Title: Danio rerio tstd1 Si:dkey-34l15.1 [F1R2Q8]

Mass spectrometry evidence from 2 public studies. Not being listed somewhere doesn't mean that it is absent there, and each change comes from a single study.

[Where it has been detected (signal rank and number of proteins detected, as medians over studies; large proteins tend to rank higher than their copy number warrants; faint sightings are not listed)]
  liver [rank 3000 of 5200 (1 study)]
  PAC2 cells [rank 3300 of 6400 (1 study)]

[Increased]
  day 14 (stationary phase) vs day 8 (exponential phase), in zebrafish PAC2 embryonic cell line cultured cells: 1.7-fold (n=4)